Title: C4B63_61g133 Putative kinesin, Trypanosoma cruzi

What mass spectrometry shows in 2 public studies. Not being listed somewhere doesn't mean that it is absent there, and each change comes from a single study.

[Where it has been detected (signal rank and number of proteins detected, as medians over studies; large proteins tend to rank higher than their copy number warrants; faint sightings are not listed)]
- cultured cells — no. 1700 of 3200 (1 study)
- trypomastigotes — no. 1500 of 2300 (1 study)

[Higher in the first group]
- metacyclic trypomastigotes vs epimastigotes [Trypanosoma cruzi Sylvio X10 metacyclic trypomastigotes purified from culture vs Trypanosoma cruzi Sylvio X10 epimastigotes from axenic culture]: 3.8-fold (n=4)
- cell-derived trypomastigotes vs epimastigotes [Trypanosoma cruzi Sylvio X10 cell culture-derived trypomastigotes from infected H9-C2 cardiomyocyte cultures vs Trypanosoma cruzi Sylvio X10 epimastigotes from axenic culture]: 3.3-fold (n=4)